# Nipal3 NIPA-like protein 3 in Mus musculus

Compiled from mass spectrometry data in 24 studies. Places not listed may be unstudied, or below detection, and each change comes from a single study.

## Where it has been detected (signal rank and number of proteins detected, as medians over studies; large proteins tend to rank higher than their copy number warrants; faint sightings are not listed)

T cells	rank 2500 of 7400 (1 study)
brain endothelial cells	rank 2100 of 3100 (1 study)
hypothalamus	rank 3600 of 7100 (2 studies, 2900 to 4200)
hippocampus	rank 3100 of 5300 (3 studies, 2000 to 3600)
brain	rank 3600 of 6900 (5 studies, 2700 to 5200)
kidney glomerulus	rank 4100 of 8800 (1 study)
colon	rank 4200 of 7500 (1 study)
striatum	rank 4600 of 8800 (1 study)
lung	rank 5200 of 9400 (2 studies, 4400 to 5900)
brown adipose tissue	rank 5000 of 7900 (1 study)
thalamus	rank 5200 of 8800 (1 study)
primary neurons	rank 5600 of 9200 (1 study)
cerebral cortex	rank 6000 of 8600 (1 study)

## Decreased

Slc6a6 (TauT) knockout vs wild type [Lin-negative leukemia stem cells sorted from spleens of leukemic mice]: 3.6-fold (n=5)

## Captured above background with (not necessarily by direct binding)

Anxa1-Cre APEX2 pull-down vs Cre-negative control, Lrrk2 G2019S vehicle [streptavidin pull-downs of APEX2-biotinylated proteins from the substantia nigra pars compacta of adult mice with Anxa1-Cre-targeted dopamine neurons]: quantified only in G2019S vehicle (n=3)

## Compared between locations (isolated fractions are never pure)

dorsal spinal cord vs dorsal root ganglia [Mus musculus]: 1.8-fold higher (n=6)